Chlorocebus sabaeus PRDX3 (Thioredoxin domain-containing protein) [A0A0D9QXJ1]

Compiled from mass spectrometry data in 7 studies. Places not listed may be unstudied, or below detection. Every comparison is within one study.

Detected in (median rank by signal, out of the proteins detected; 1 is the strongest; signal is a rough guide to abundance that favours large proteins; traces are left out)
COS-7 cells; #120 of 7900 (1 study)
Vero E6 cells (Chlorocebus sabaeus with Severe acute respiratory syndrome coronavirus 2); #250 of 2900 (6 studies, 210 to 1300)
Vero E6 cells; #1600 of 5100 (2 studies, 460 to 2800)